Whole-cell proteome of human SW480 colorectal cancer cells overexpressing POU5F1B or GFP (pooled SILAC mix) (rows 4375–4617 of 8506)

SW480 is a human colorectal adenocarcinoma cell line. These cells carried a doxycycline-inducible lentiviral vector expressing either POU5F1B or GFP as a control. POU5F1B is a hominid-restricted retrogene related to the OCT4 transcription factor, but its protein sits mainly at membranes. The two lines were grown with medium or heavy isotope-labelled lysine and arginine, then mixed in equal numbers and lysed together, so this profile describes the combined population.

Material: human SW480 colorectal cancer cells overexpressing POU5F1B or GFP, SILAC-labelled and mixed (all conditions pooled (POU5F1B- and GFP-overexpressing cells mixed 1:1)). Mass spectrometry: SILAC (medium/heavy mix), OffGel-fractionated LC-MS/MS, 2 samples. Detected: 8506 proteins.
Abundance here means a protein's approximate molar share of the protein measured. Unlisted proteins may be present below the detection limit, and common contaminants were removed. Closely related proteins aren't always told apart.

Ras GTPase-activating protein 3 (RASA3): 16 ppm; Glucoside xylosyltransferase 1 (GXYLT1): 16 ppm; Death-inducer obliterator 1 (DIDO1): 16 ppm; SEC14-like protein 4 (SEC14L4): 16 ppm; Unconventional myosin-XVIIIa (MYO18A): 16 ppm; DnaJ homolog subfamily C member 17 (DNAJC17): 16 ppm; Probable E3 ubiquitin-protein ligase IRF2BPL (IRF2BPL): 16 ppm; Translation initiation factor IF-2, mitochondrial (MTIF2): 16 ppm; Mitochondrial Rho GTPase 1 (RHOT1): 16 ppm; Phosphatidylserine decarboxylase proenzyme, mitochondrial (PISD): 16 ppm; Transcriptional repressor p66-beta (GATAD2B): 16 ppm; Ubiquitin-associated and SH3 domain-containing protein B (UBASH3B): 16 ppm; tRNA (cytidine(32)/guanosine(34)-2'-O)-methyltransferase (FTSJ1): 16 ppm; Ras-related protein Rap-2b (RAP2B): 16 ppm; Amyloid beta precursor like protein 2 (APLP2): 16 ppm; GH3 domain-containing protein (GHDC): 16 ppm; Glutaminyl-peptide cyclotransferase-like protein (QPCTL): 16 ppm; AMP deaminase 2 (AMPD2): 16 ppm; Nuclear receptor corepressor 1 (NCOR1): 16 ppm; COUP transcription factor 2 (NR2F2): 16 ppm; Volume-regulated anion channel subunit LRRC8A (LRRC8A): 16 ppm; Transcription termination factor 2 (TTF2): 16 ppm; PAX3- and PAX7-binding protein 1 (PAXBP1): 16 ppm; Caveolae-associated protein 3 (CAVIN3): 16 ppm; Histone-lysine N-methyltransferase SUV39H1 (SUV39H1): 16 ppm; Gem-associated protein 8 (GEMIN8): 16 ppm; DNA mismatch repair protein Msh3 (MSH3): 16 ppm; Patatin-like phospholipase domain-containing protein 4 (PNPLA4): 16 ppm; ATPase family AAA domain-containing protein 3B (ATAD3B): 16 ppm; Methyltransferase-like 26 (METTL26): 16 ppm.
2-hydroxyacyl-CoA lyase 1 (HACL1): 16 ppm; Multiple myeloma tumor-associated protein 2 (MMTAG2): 16 ppm; Interferon-stimulated 20 kDa exonuclease-like 2 (ISG20L2): 16 ppm; Protein phosphatase 1 regulatory subunit 14B (PPP1R14B): 16 ppm; Tetraspanin-9 (TSPAN9): 16 ppm; Chromodomain-helicase-DNA-binding protein 1-like (CHD1L): 16 ppm; Sorting nexin-30 (SNX30): 16 ppm; DNA polymerase epsilon subunit 2 (POLE2): 16 ppm; Solute carrier family 35 member E1 (SLC35E1): 16 ppm; Leucine-rich repeat flightless-interacting protein 2 (LRRFIP2): 16 ppm; Four and a half LIM domains protein 1 (FHL1): 16 ppm; CTD small phosphatase-like protein 2 (CTDSPL2): 16 ppm; Microtubule-associated protein RP/EB family member 2 (MAPRE2): 16 ppm; GTP-binding protein 8 (GTPBP8): 15 ppm; Ras-related protein Rab-42 (RAB42): 15 ppm; Condensin-2 complex subunit D3 (NCAPD3): 15 ppm; INO80 complex subunit C (INO80C): 15 ppm; Centromere protein H (CENPH): 15 ppm; Histone acetyltransferase KAT8 (KAT8): 15 ppm; Phosphatidate cytidylyltransferase 2 (CDS2): 15 ppm; Mitochondrial import inner membrane translocase subunit Tim10 B (TIMM10B): 15 ppm; Pleckstrin homology domain-containing family F member 1 (PLEKHF1): 15 ppm; AT-rich interactive domain-containing protein 2 (ARID2): 15 ppm; N-acetylgalactosamine kinase (GALK2): 15 ppm; AMSH-like protease (STAMBPL1): 15 ppm; Polyamine-transporting ATPase 13A3 (ATP13A3): 15 ppm; Serine/threonine-protein kinase A-Raf (ARAF): 15 ppm; Dynamin-binding protein (DNMBP): 15 ppm; Arylsulfatase A (ARSA): 15 ppm; Centromere protein T (CENPT): 15 ppm.
DNA methyltransferase 1-associated protein 1 (DMAP1): 15 ppm; Tubulin--tyrosine ligase (TTL): 15 ppm; Muskelin (MKLN1): 15 ppm; Protein Smaug homolog 2 (SAMD4B): 15 ppm; Putative lipid scramblase CLPTM1 (CLPTM1): 15 ppm; Golgin subfamily A member 3 (GOLGA3): 15 ppm; AP-1 complex subunit mu-2 (AP1M2): 15 ppm; Structural maintenance of chromosomes protein 5 (SMC5): 15 ppm; Zinc finger protein 148 (ZNF148): 15 ppm; 4'-phosphopantetheine phosphatase (PANK4): 15 ppm; Beclin-1 (BECN1): 15 ppm; Protein YIPF3 (YIPF3): 15 ppm; Regulator of nonsense transcripts 2 (UPF2): 15 ppm; mRNA (2'-O-methyladenosine-N(6)-)-methyltransferase (PCIF1): 15 ppm; RNA polymerase-associated protein LEO1 (LEO1): 15 ppm; Ankyrin repeat domain-containing protein 16 (ANKRD16): 15 ppm; Protein TANC1 (TANC1): 15 ppm; Phenylalanine--tRNA ligase, mitochondrial (FARS2): 15 ppm; GATOR2 complex protein MIOS (MIOS): 15 ppm; Ras-related protein Rab-24 (RAB24): 15 ppm; PHD finger protein 14 (PHF14): 15 ppm; Torsin-3A (TOR3A): 15 ppm; Box C/D snoRNA protein 1 (ZNHIT6): 15 ppm; RNA guanine-N7 methyltransferase activating subunit (RAMAC/RAMACL): 15 ppm; Integrator complex subunit 5 (INTS5): 15 ppm; High mobility group protein HMGI-C (HMGA2): 15 ppm; 1-acylglycerol-3-phosphate O-acyltransferase ABHD5 (ABHD5): 15 ppm; Pre-mRNA cleavage complex 2 protein Pcf11 (PCF11): 15 ppm; RING finger protein 141 (RNF141): 15 ppm; Mediator of RNA polymerase II transcription subunit 14 (MED14): 15 ppm.
Myeloid differentiation primary response protein MyD88 (MYD88): 15 ppm; Dihydroorotate dehydrogenase (quinone), mitochondrial (DHODH): 15 ppm; Inositol hexakisphosphate and diphosphoinositol-pentakisphosphate kinase 2 (PPIP5K2): 15 ppm; Calcineurin B homologous protein 3 (TESC): 15 ppm; InaD-like protein (PATJ): 15 ppm; UAP56-interacting factor (FYTTD1): 15 ppm; Cerebral cavernous malformations 2 protein (CCM2): 15 ppm; Thioredoxin domain-containing protein 15 (TXNDC15): 15 ppm; Mothers against decapentaplegic homolog 5 (SMAD5): 15 ppm; Rho guanine nucleotide exchange factor 16 (ARHGEF16): 15 ppm; Beta-1-syntrophin (SNTB1): 15 ppm; E3 ubiquitin-protein ligase HECTD3 (HECTD3): 15 ppm; WD repeat-containing protein 44 (WDR44): 15 ppm; Merlin (NF2): 15 ppm; Protein Hook homolog 3 (HOOK3): 15 ppm; GPI ethanolamine phosphate transferase 3, catalytic subunit (PIGO): 15 ppm; Archaemetzincin-2 (AMZ2): 15 ppm; G protein pathway suppressor 2 (GPS2): 15 ppm; UPF0489 protein C5orf22 (C5orf22): 15 ppm; BolA-like protein 3 (BOLA3): 15 ppm; Histone-lysine N-methyltransferase EHMT2 (EHMT2): 15 ppm; Protein diaphanous homolog 2 (DIAPH2): 15 ppm; SH3KBP1-binding protein 1 (SHKBP1): 15 ppm; Chromosome transmission fidelity protein 18 homolog (CHTF18): 15 ppm; LLGL scribble cell polarity complex component 2 (LLGL2): 15 ppm; TBC1 domain family member 23 (TBC1D23): 15 ppm; Epidermal growth factor receptor kinase substrate 8 (EPS8): 15 ppm; Tesmin (TESMIN): 15 ppm; Tripartite motif-containing protein 2 (TRIM2): 15 ppm; Bis(monoacylglycero)phosphate synthase CLN5 (CLN5): 15 ppm.
Transmembrane protein 245 (TMEM245): 15 ppm; Dual E2 ubiquitin-conjugating enzyme/E3 ubiquitin-protein ligase BIRC6 (BIRC6): 15 ppm; Autophagy-related protein 13 (ATG13): 15 ppm; Splicing factor, suppressor of white-apricot homolog (SFSWAP): 15 ppm; tRNA dimethylallyltransferase (TRIT1): 15 ppm; Protein Hook homolog 1 (HOOK1): 15 ppm; Syntaxin-6 (STX6): 15 ppm; Deoxyribonuclease-2-alpha (DNASE2): 15 ppm; TNF receptor-associated factor 5 (TRAF5): 15 ppm; Mediator of RNA polymerase II transcription subunit 22 (MED22): 15 ppm; Protein O-mannosyl-transferase TMTC3 (TMTC3): 15 ppm; Interferon-induced protein with tetratricopeptide repeats 5 (IFIT5): 15 ppm; Ras-associated and pleckstrin homology domains-containing protein 1 (RAPH1): 15 ppm; Squalene monooxygenase (SQLE): 15 ppm; TELO2-interacting protein 1 homolog (TTI1): 15 ppm; G patch domain-containing protein 11 (GPATCH11): 15 ppm; Protein PRRC2B (PRRC2B): 15 ppm; Malonate--CoA ligase ACSF3, mitochondrial (ACSF3): 15 ppm; Zinc finger protein 280C (ZNF280C): 15 ppm; Arf-GAP with Rho-GAP domain, ANK repeat and PH domain-containing protein 1 (ARAP1): 15 ppm; Homer protein homolog 1 (HOMER1): 15 ppm; Proto-oncogene c-Rel (REL): 15 ppm; Homologous-pairing protein 2 homolog (PSMC3IP): 15 ppm; DnaJ homolog subfamily C member 15 (DNAJC15): 15 ppm; NADH-ubiquinone oxidoreductase chain 2 (MT-ND2): 15 ppm; G patch domain-containing protein 4 (GPATCH4): 15 ppm; Mediator of RNA polymerase II transcription subunit 11 (MED11): 15 ppm; MAP/microtubule affinity-regulating kinase 3 (MARK3): 15 ppm; Nuclear distribution protein nudE homolog 1 (NDE1): 15 ppm; Aldehyde dehydrogenase family 3 member B1 (ALDH3B1): 15 ppm.
Protein argonaute-1 (AGO1): 15 ppm; Cyclin-dependent kinase 2-associated protein 1 (CDK2AP1/CDK2AP2): 15 ppm; Arf-GAP with SH3 domain, ANK repeat and PH domain-containing protein 1 (ASAP1): 15 ppm; Zinc finger protein ubi-d4 (DPF2): 14 ppm; TBC1 domain family member 10B (TBC1D10B): 14 ppm; Protein zyg-11 homolog B (ZYG11B): 14 ppm; Galactosylgalactosylxylosylprotein 3-beta-glucuronosyltransferase 3 (B3GAT3): 14 ppm; AP-1 complex subunit gamma-like 2 (AP1G2): 14 ppm; Tripartite motif-containing protein 26 (TRIM26): 14 ppm; Ras-related protein Rab-32 (RAB32): 14 ppm; Colorectal mutant cancer protein (MCC): 14 ppm; Nucleoside diphosphate kinase 3 (NME3): 14 ppm; Uracil phosphoribosyltransferase homolog (UPRT): 14 ppm; eEF1A lysine and N-terminal methyltransferase (METTL13): 14 ppm; NHL repeat-containing protein 3 (NHLRC3): 14 ppm; Nuclear factor 1 C-type (NFIC): 14 ppm; Peroxisomal membrane protein 11B (PEX11B): 14 ppm; Beta-arrestin-2 (ARRB2): 14 ppm; Selenide, water dikinase 2 (SEPHS2): 14 ppm; F-box/SPRY domain-containing protein 1 (FBXO45): 14 ppm; Abscission/NoCut checkpoint regulator (ZFYVE19): 14 ppm; Protein O-glucosyltransferase 1 (POGLUT1): 14 ppm; mRNA export factor GLE1 (GLE1): 14 ppm; Endonuclease/exonuclease/phosphatase family domain-containing protein 1 (EEPD1): 14 ppm; Protein prenyltransferase alpha subunit repeat-containing protein 1 (PTAR1): 14 ppm; Zinc finger CCCH domain-containing protein 13 (ZC3H13): 14 ppm; Mesoderm induction early response protein 1 (MIER1): 14 ppm; Galactose-1-phosphate uridylyltransferase (GALT): 14 ppm; Alpha-1,2-mannosyltransferase ALG9 (ALG9): 14 ppm; Protein FAM107B (FAM107B): 14 ppm.
Protein MIS12 homolog (MIS12): 14 ppm; Endonuclease domain-containing 1 protein (ENDOD1): 14 ppm; Nitric oxide-associated protein 1 (NOA1): 14 ppm; Calcium-binding and coiled-coil domain-containing protein 1 (CALCOCO1): 14 ppm; Signal-transducing adaptor protein 2 (STAP2): 14 ppm; Ubiquitin carboxyl-terminal hydrolase 8 (USP8): 14 ppm; Adenosine 5'-monophosphoramidase HINT3 (HINT3): 14 ppm; ADP-ribosylation factor-like protein 6-interacting protein 6 (ARL6IP6): 14 ppm; Solute carrier family 12 member 7 (SLC12A7): 14 ppm; E3 ubiquitin-protein ligase listerin (LTN1): 14 ppm; Centromere protein N (CENPN): 14 ppm; Lysosomal cobalamin transporter ABCD4 (ABCD4): 14 ppm; tRNA (guanine(10)-N(2))-methyltransferase TRMT11 (TRMT11): 14 ppm; VPS35 endosomal protein-sorting factor-like (VPS35L): 14 ppm; Gem-associated protein 2 (GEMIN2): 14 ppm; Chloride intracellular channel protein 3 (CLIC3): 14 ppm; DNA repair protein XRCC3 (XRCC3): 14 ppm; Exostosin-2 (EXT2): 14 ppm; E3 ubiquitin-protein ligase TRIM65 (TRIM65): 14 ppm; RING1 and YY1-binding protein (RYBP): 14 ppm; Sodium/hydrogen exchanger 6 (SLC9A6): 14 ppm; Envoplakin (EVPL): 14 ppm; CUE domain-containing protein 1 (CUEDC1): 14 ppm; SIN3-HDAC complex-associated factor (SINHCAF): 14 ppm; 5'-nucleotidase domain-containing protein 2 (NT5DC2): 14 ppm; Methyl-CpG-binding domain protein 2 (MBD2): 14 ppm; Probable E3 ubiquitin-protein ligase HERC4 (HERC4): 14 ppm; DNA excision repair protein ERCC-1 (ERCC1): 14 ppm; Glycylpeptide N-tetradecanoyltransferase 2 (NMT2): 14 ppm; Platelet-activating factor acetylhydrolase 2, cytoplasmic (PAFAH2): 14 ppm.
Isoaspartyl peptidase/L-asparaginase (ASRGL1): 14 ppm; Methylated-DNA--protein-cysteine methyltransferase (MGMT): 14 ppm; tRNA endonuclease ANKZF1 (ANKZF1): 14 ppm; Beta-1,3-galactosyltransferase 6 (B3GALT6): 14 ppm; Melanoma inhibitory activity protein 2 (MIA2): 14 ppm; Protein-arginine deiminase type-1 (PADI1): 14 ppm; G protein-coupled receptor kinase 6 (GRK6): 14 ppm; Inhibitor of nuclear factor kappa-B kinase subunit beta (IKBKB): 14 ppm; SWI/SNF-related matrix-associated actin-dependent regulator of chromatin subfamily A containing DEAD/H box 1 (SMARCAD1): 14 ppm; Kelch-like protein 11 (KLHL11): 14 ppm; LIM domain kinase 1 (LIMK1): 14 ppm; Kinetochore-associated protein 1 (KNTC1): 14 ppm; GRIP and coiled-coil domain-containing protein 1 (GCC1): 14 ppm; Serine/threonine-protein kinase 38 (STK38): 14 ppm; Choline dehydrogenase, mitochondrial (CHDH): 14 ppm; ACAT1: 14 ppm; Coronin-2A (CORO2A): 14 ppm; Multiple inositol polyphosphate phosphatase 1 (MINPP1): 14 ppm; Engulfment and cell motility protein 2 (ELMO2): 14 ppm; Neuropilin-2 (NRP2): 14 ppm; Unconventional myosin-Ie (MYO1E): 14 ppm; E3 ubiquitin-protein ligase synoviolin (SYVN1): 14 ppm; Transmembrane 7 superfamily member 3 (TM7SF3): 14 ppm; Nuclear envelope pore membrane protein POM 121C (POM121C): 14 ppm; F1MLW7: 14 ppm; Tudor domain-containing protein 3 (TDRD3): 14 ppm; Cyclin-dependent kinase 2-interacting protein (CINP): 14 ppm; Nuclear autoantigen Sp-100 (SP100): 14 ppm; Iron-sulfur cluster transfer protein NUBPL (NUBPL): 14 ppm; Transmembrane protein 223 (TMEM223): 14 ppm.
CCR4-NOT transcription complex subunit 4 (CNOT4): 14 ppm; Succinate-semialdehyde dehydrogenase, mitochondrial (ALDH5A1): 14 ppm; Protein unc-93 homolog B1 (UNC93B1): 14 ppm.